**3-dehydroquinate synthase (LOC100283288) in Zea mays**

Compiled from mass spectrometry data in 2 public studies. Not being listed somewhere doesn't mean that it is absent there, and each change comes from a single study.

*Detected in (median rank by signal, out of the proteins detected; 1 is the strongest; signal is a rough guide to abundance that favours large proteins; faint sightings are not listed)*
- leaf: rank 690 of 1400 (2 studies, 540 to 840)

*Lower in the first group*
- leaves of popcorn maize seedlings of the osmotic-tolerant inbred line 1824-2; PEG osmotic stress vs control in tolerant line: 1.7× (n=3)
- leaves of popcorn maize seedlings of the osmotic-sensitive inbred line 1877-3; PEG osmotic stress vs control in sensitive line: 1.5× (n=3)